## VIT_05s0124g00400 2-isopropylmalate synthase in Vitis vinifera

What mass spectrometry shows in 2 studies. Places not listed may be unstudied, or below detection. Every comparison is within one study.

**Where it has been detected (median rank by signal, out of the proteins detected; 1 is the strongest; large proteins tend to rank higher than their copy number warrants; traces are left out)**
leaf (Vitis vinifera with Grapevine red blotch virus) — #730 of 3000 (1 study)
leaf — #760 of 2900 (1 study)
berry mesocarp — #580 of 1400 (1 study)
young leaf (Vitis vinifera with Grapevine red blotch virus) — #1000 of 2400 (1 study)
young leaf — #1100 of 2400 (1 study)
leaf petiole (Vitis vinifera with Grapevine red blotch virus) — #1800 of 4000 (1 study)
leaf petiole — #2100 of 3900 (1 study)

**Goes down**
berry mesocarp of Niagara Rosada grapevine | veraison vs pre-veraison | 4.7× (n=3)
berry mesocarp of Niagara Rosada grapevine | post-veraison vs pre-veraison | 8.7× (n=3)
berry mesocarp of Niagara Rosada grapevine | post-veraison vs veraison | 1.7× (n=3)